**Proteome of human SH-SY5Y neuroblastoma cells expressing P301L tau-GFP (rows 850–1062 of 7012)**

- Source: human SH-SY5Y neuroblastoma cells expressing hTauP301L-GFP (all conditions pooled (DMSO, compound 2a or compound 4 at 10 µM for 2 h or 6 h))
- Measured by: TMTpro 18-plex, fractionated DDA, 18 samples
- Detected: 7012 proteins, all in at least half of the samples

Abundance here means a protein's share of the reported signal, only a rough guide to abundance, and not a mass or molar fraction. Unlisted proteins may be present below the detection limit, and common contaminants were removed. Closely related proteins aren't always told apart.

gene	protein_id	description	share (%)
AK1	P00568	Adenylate kinase isoenzyme 1	0.025
CEBPZ	Q03701	CCAAT/enhancer-binding protein zeta	0.025
PPP2R2A	P63151	Serine/threonine-protein phosphatase 2A 55 kDa regulatory subunit B alpha isoform	0.025
PEPD	P12955	Xaa-Pro dipeptidase	0.025
CNDP2	Q96KP4	Cytosolic non-specific dipeptidase	0.025
LRRC47	Q8N1G4	Leucine-rich repeat-containing protein 47	0.025
UBAP2L	Q14157	Ubiquitin-associated protein 2-like	0.025
CALD1	Q05682	Caldesmon	0.025
PTK7	Q13308	Inactive tyrosine-protein kinase 7	0.025
PRKAR2A	P13861	cAMP-dependent protein kinase type II-alpha regulatory subunit	0.025
ME2	P23368	NAD-dependent malic enzyme, mitochondrial	0.025
TAGLN3	Q9UI15	Transgelin-3	0.025
THOP1	P52888	Thimet oligopeptidase	0.025
EIF3G	O75821	Eukaryotic translation initiation factor 3 subunit G	0.025
TXNDC5	Q8NBS9	Thioredoxin domain-containing protein 5	0.025
TXNDC12	O95881	Thioredoxin domain-containing protein 12	0.025
RBM12	Q9NTZ6	RNA-binding protein 12	0.025
ARID1A	O14497	AT-rich interactive domain-containing protein 1A	0.025
FANCI	Q9NVI1	Fanconi anemia group I protein	0.024
KIF4A	O95239	Chromosome-associated kinesin KIF4A	0.024
PAK2	Q13177	Serine/threonine-protein kinase PAK 2	0.024
RPL37A	P61513	Large ribosomal subunit protein eL43	0.024
VDAC2	P45880	Non-selective voltage-gated ion channel VDAC2	0.024
RHEB	Q15382	GTP-binding protein Rheb	0.024
AQR	O60306	RNA helicase aquarius	0.024
DIS3	Q9Y2L1	Exosome complex exonuclease RRP44	0.024
HSPB1	P04792	Heat shock protein beta-1	0.024
HEATR1	Q9H583	HEAT repeat-containing protein 1	0.024
IDH3A	P50213	Isocitrate dehydrogenase [NAD] subunit alpha, mitochondrial	0.024
RO60	P10155	RNA-binding protein RO60	0.024
G3BP1	Q13283	Ras GTPase-activating protein-binding protein 1	0.024
NCKAP1	Q9Y2A7	Nck-associated protein 1	0.024
RPL35	P42766	Large ribosomal subunit protein uL29	0.024
SERPINH1	P50454	Serpin H1	0.024
BAG6	P46379	Large proline-rich protein BAG6	0.024
SNX3	O60493	Sorting nexin-3	0.024
QPRT	Q15274	Nicotinate-nucleotide pyrophosphorylase [carboxylating]	0.024
C1QBP	Q07021	Complement component 1 Q subcomponent-binding protein, mitochondrial	0.024
DYNC1I2	Q13409	Cytoplasmic dynein 1 intermediate chain 2	0.024
PLAA	Q9Y263	Phospholipase A-2-activating protein	0.024
NDUFA4	O00483	Cytochrome c oxidase subunit NDUFA4	0.024
TXLNA	P40222	Alpha-taxilin	0.024
CTNNBL1	Q8WYA6	Beta-catenin-like protein 1	0.024
KIF2A	O00139	Kinesin-like protein KIF2A	0.024
GATD3	P0DPI2	Glutamine amidotransferase-like class 1 domain-containing protein 3, mitochondrial	0.024
TAF15	Q92804	TATA-binding protein-associated factor 2N	0.024
ABCF2	Q9UG63	ATP-binding cassette sub-family F member 2	0.024
RB1	P06400	Retinoblastoma-associated protein	0.024
TRMT10C	Q7L0Y3	tRNA methyltransferase 10 homolog C	0.024
SFXN1	Q9H9B4	Sideroflexin-1	0.024
RRBP1	Q9P2E9	Ribosome-binding protein 1	0.024
PSMB5	P28074	Proteasome subunit beta type-5	0.023
SRRM2	Q9UQ35	Serine/arginine repetitive matrix protein 2	0.023
CACNA2D1	P54289	Voltage-dependent calcium channel subunit alpha-2/delta-1	0.023
RPS27/RPS27L	P42677	Small ribosomal subunit protein eS27	0.023
SUGT1	Q9Y2Z0	Protein SGT1 homolog	0.023
RNF40	O75150	E3 ubiquitin-protein ligase BRE1B	0.023
SMARCC2	Q8TAQ2	SWI/SNF complex subunit SMARCC2	0.023
SNX6	Q9UNH7	Sorting nexin-6	0.023
SUCLA2	Q9P2R7	Succinate--CoA ligase [ADP-forming] subunit beta, mitochondrial	0.023
SF1	Q15637	Splicing factor 1	0.023
VAPA	Q9P0L0	Vesicle-associated membrane protein-associated protein A	0.023
HPCAL1/HPCA	P37235	Hippocalcin-like protein 1	0.023
PRPF4	O43172	U4/U6 small nuclear ribonucleoprotein Prp4	0.023
DBNL	Q9UJU6	Drebrin-like protein	0.023
MANF	P55145	Mesencephalic astrocyte-derived neurotrophic factor	0.023
DNAJC9	Q8WXX5	DnaJ homolog subfamily C member 9	0.023
PCNP	Q8WW12	PEST proteolytic signal-containing nuclear protein	0.023
ATXN10	Q9UBB4	Ataxin-10	0.023
PC	P11498	Pyruvate carboxylase, mitochondrial	0.023
ENAH	Q8N8S7	Protein enabled homolog	0.023
GLS	O94925	Glutaminase kidney isoform, mitochondrial	0.023
SNW1	Q13573	SNW domain-containing protein 1	0.023
ATP1A3	P13637	Sodium/potassium-transporting ATPase subunit alpha-3	0.023
LETM1	O95202	Mitochondrial proton/calcium exchanger protein	0.023
GLRX3	O76003	Glutaredoxin-3	0.023
PHIP	Q8WWQ0	PH-interacting protein	0.023
CUL3	Q13618	Cullin-3	0.023
CUL4B	Q13620	Cullin-4B	0.023
SCARB2	Q14108	Lysosome membrane protein 2	0.023
USO1	O60763	General vesicular transport factor p115	0.023
ATRX	P46100	Transcriptional regulator ATRX	0.023
CRNKL1	Q9BZJ0	Crooked neck-like protein 1	0.023
NUP210	Q8TEM1	Nuclear pore membrane glycoprotein 210	0.023
EIF5	P55010	Eukaryotic translation initiation factor 5	0.022
MTA2	O94776	Metastasis-associated protein MTA2	0.022
CAPZA1	P52907	F-actin-capping protein subunit alpha-1	0.022
MRE11	P49959	Double-strand break repair protein MRE11	0.022
DLAT	P10515	Dihydrolipoyllysine-residue acetyltransferase component of pyruvate dehydrogenase complex, mitochondrial	0.022
OTUB1	Q96FW1	Ubiquitin thioesterase OTUB1	0.022
PPAT	Q06203	Amidophosphoribosyltransferase	0.022
PRPF3	O43395	U4/U6 small nuclear ribonucleoprotein Prp3	0.022
OGT	O15294	UDP-N-acetylglucosamine--peptide N-acetylglucosaminyltransferase 110 kDa subunit	0.022
GNL3	Q9BVP2	Guanine nucleotide-binding protein-like 3	0.022
THOC2	Q8NI27	THO complex subunit 2	0.022
CYP51A1	Q16850	Lanosterol 14-alpha demethylase	0.022
G3BP2	Q9UN86	Ras GTPase-activating protein-binding protein 2	0.022
HPRT1	P00492	Hypoxanthine-guanine phosphoribosyltransferase	0.022
SMARCE1	Q969G3	SWI/SNF-related matrix-associated actin-dependent regulator of chromatin subfamily E member 1	0.022
TP53BP1	Q12888	TP53-binding protein 1	0.022
SAFB2	Q14151	Scaffold attachment factor B2	0.022
PHYHIPL	Q96FC7	Phytanoyl-CoA hydroxylase-interacting protein-like	0.022
RBM25	P49756	RNA-binding protein 25	0.022
PPIE	Q9UNP9	Peptidyl-prolyl cis-trans isomerase E	0.022
CRK	P46108	Adapter molecule crk	0.022
LUC7L3	O95232	Luc7-like protein 3	0.022
DIAPH1	O60610	Protein diaphanous homolog 1	0.022
TBCD	Q9BTW9	Tubulin-specific chaperone D	0.022
PMVK	Q15126	Phosphomevalonate kinase	0.022
LARP1	Q6PKG0	La-related protein 1	0.022
AGL	P35573	Glycogen debranching enzyme	0.022
DDX27	Q96GQ7	Probable ATP-dependent RNA helicase DDX27	0.022
PRRC2C	Q9Y520	Protein PRRC2C	0.022
CALU	O43852	Calumenin	0.022
CCDC124	Q96CT7	Coiled-coil domain-containing protein 124	0.022
ADSS2	P30520	Adenylosuccinate synthetase isozyme 2	0.022
PDS5A	Q29RF7	Sister chromatid cohesion protein PDS5 homolog A	0.022
CTR9	Q6PD62	RNA polymerase-associated protein CTR9 homolog	0.022
VPS52	Q8N1B4	Vacuolar protein sorting-associated protein 52 homolog	0.022
BRF1	Q92994	Transcription factor IIIB 90 kDa subunit	0.022
ISOC1	Q96CN7	Isochorismatase domain-containing protein 1	0.022
UBE2K	P61086	Ubiquitin-conjugating enzyme E2 K	0.022
GNL1	P36915	Guanine nucleotide-binding protein-like 1	0.022
UCHL5	Q9Y5K5	Ubiquitin carboxyl-terminal hydrolase isozyme L5	0.022
NIPSNAP1	Q9BPW8	Protein NipSnap homolog 1	0.022
NUP153	P49790	Nuclear pore complex protein Nup153	0.022
UBA52	P62987	Ubiquitin-ribosomal protein eL40 fusion protein	0.022
ZNF638	Q14966	Zinc finger protein 638	0.022
ELOA	Q14241	Elongin-A	0.022
ACADS	P16219	Short-chain specific acyl-CoA dehydrogenase, mitochondrial	0.022
CELF1	Q92879	CUGBP Elav-like family member 1	0.022
PPIH	O43447	Peptidyl-prolyl cis-trans isomerase H	0.022
RAB8A	P61006	Ras-related protein Rab-8A	0.022
H2AZ2/H2AZ1	Q71UI9	Histone H2A.V	0.022
UTP14A	Q9BVJ6	U3 small nucleolar RNA-associated protein 14 homolog A	0.022
AIMP2	Q13155	Aminoacyl tRNA synthase complex-interacting multifunctional protein 2	0.022
SLIRP	Q9GZT3	SRA stem-loop-interacting RNA-binding protein, mitochondrial	0.022
ZFR	Q96KR1	Zinc finger RNA-binding protein	0.022
SON	P18583	Protein SON	0.022
CENPF	P49454	Centromere protein F	0.022
GTF3C1	Q12789	General transcription factor 3C polypeptide 1	0.022
OAT	P04181	Ornithine aminotransferase, mitochondrial	0.022
PPP2CA	P67775	Serine/threonine-protein phosphatase 2A catalytic subunit alpha isoform	0.021
SNRPF	P62306	Small nuclear ribonucleoprotein F	0.021
NUP107	P57740	Nuclear pore complex protein Nup107	0.021
AKR1A1	P14550	Aldo-keto reductase family 1 member A1	0.021
TIMM44	O43615	Mitochondrial import inner membrane translocase subunit TIM44	0.021
UGP2	Q16851	UTP--glucose-1-phosphate uridylyltransferase	0.021
LIG1	P18858	DNA ligase 1	0.021
PPP6C	O00743	Serine/threonine-protein phosphatase 6 catalytic subunit	0.021
CBX3	Q13185	Chromobox protein homolog 3	0.021
EIF2AK2	P19525	Interferon-induced, double-stranded RNA-activated protein kinase	0.021
WDR82	Q6UXN9	WD repeat-containing protein 82	0.021
BLVRA	P53004	Biliverdin reductase A	0.021
ACADM	P11310	Medium-chain specific acyl-CoA dehydrogenase, mitochondrial	0.021
MTHFD1L	Q6UB35	Monofunctional C1-tetrahydrofolate synthase, mitochondrial	0.021
DSTN	P60981	Destrin	0.021
BZW2	Q9Y6E2	eIF5-mimic protein 1	0.021
SPAG9	O60271	C-Jun-amino-terminal kinase-interacting protein 4	0.021
ATP5IF1	Q9UII2	ATPase inhibitor, mitochondrial	0.021
GAP43	P17677	Neuromodulin	0.021
DDX6	P26196	Probable ATP-dependent RNA helicase DDX6	0.021
PFDN1	O60925	Prefoldin subunit 1	0.021
EIF3J	O75822	Eukaryotic translation initiation factor 3 subunit J	0.021
DST	Q03001	Dystonin	0.021
PSMB2	P49721	Proteasome subunit beta type-2	0.021
VAT1	Q99536	Synaptic vesicle membrane protein VAT-1 homolog	0.021
HK2	P52789	Hexokinase-2	0.021
SMARCA1	P28370	SWI/SNF-related matrix-associated actin-dependent regulator of chromatin subfamily A member 1	0.021
SLTM	Q9NWH9	SAFB-like transcription modulator	0.021
PSME3IP1	Q9GZU8	PSME3-interacting protein	0.021
TXNL1	O43396	Thioredoxin-like protein 1	0.021
SIN3A	Q96ST3	Paired amphipathic helix protein Sin3a	0.021
PSMD4	P55036	26S proteasome non-ATPase regulatory subunit 4	0.021
WDR18	Q9BV38	WD repeat-containing protein 18	0.021
CHAMP1	Q96JM3	Chromosome alignment-maintaining phosphoprotein 1	0.021
PGAM5	Q96HS1	Serine/threonine-protein phosphatase PGAM5, mitochondrial	0.021
PRP4K	Q13523	Serine/threonine-protein kinase PRP4 homolog	0.021
PSME3	P61289	Proteasome activator complex subunit 3	0.021
CCAR1	Q8IX12	Cell division cycle and apoptosis regulator protein 1	0.021
PSMB6	P28072	Proteasome subunit beta type-6	0.021
ZC3H15	Q8WU90	Zinc finger CCCH domain-containing protein 15	0.021
UBR4	Q5T4S7	E3 ubiquitin-protein ligase UBR4	0.021
ETFB	P38117	Electron transfer flavoprotein subunit beta	0.021
BTF3	P20290	Transcription factor BTF3	0.021
RNPEP	Q9H4A4	Aminopeptidase B	0.02
LSM6	P62312	U6 snRNA-associated Sm-like protein LSm6	0.02
ROCK2	O75116	Rho-associated protein kinase 2	0.02
GOT1	P17174	Aspartate aminotransferase, cytoplasmic	0.02
DYNC1LI1	Q9Y6G9	Cytoplasmic dynein 1 light intermediate chain 1	0.02
NRDC	O43847	Nardilysin	0.02
PLCG1	P19174	1-phosphatidylinositol 4,5-bisphosphate phosphodiesterase gamma-1	0.02
AP2M1	Q96CW1	AP-2 complex subunit mu	0.02
USP14	P54578	Ubiquitin carboxyl-terminal hydrolase 14	0.02
PIR	O00625	Pirin	0.02
RRS1	Q15050	Ribosome biogenesis regulatory protein homolog	0.02
HNRNPLL	Q8WVV9	Heterogeneous nuclear ribonucleoprotein L-like	0.02
MAT2B	Q9NZL9	Methionine adenosyltransferase 2 subunit beta	0.02
WBP11	Q9Y2W2	WW domain-binding protein 11	0.02
FERMT2	Q96AC1	Fermitin family homolog 2	0.02
STAG2	Q8N3U4	Cohesin subunit SA-2	0.02
ATP6V1E1	P36543	V-type proton ATPase subunit E 1	0.02
SUCLG1	P53597	Succinate--CoA ligase [ADP/GDP-forming] subunit alpha, mitochondrial	0.02
WDR12	Q9GZL7	Ribosome biogenesis protein WDR12	0.02
CPD	O75976	Carboxypeptidase D	0.02
NOC2L	Q9Y3T9	Nucleolar complex protein 2 homolog	0.02
NAMPT	P43490	Nicotinamide phosphoribosyltransferase	0.02
NAP1L1	P55209	Nucleosome assembly protein 1-like 1	0.02
AKAP9	Q99996	A-kinase anchor protein 9	0.02
MAGOH	P61326	Protein mago nashi homolog	0.02
SMARCD1	Q96GM5	SWI/SNF-related matrix-associated actin-dependent regulator of chromatin subfamily D member 1	0.02
AFG2A	Q8NB90	ATPase family gene 2 protein homolog A	0.02
NSFL1C	Q9UNZ2	NSFL1 cofactor p47	0.02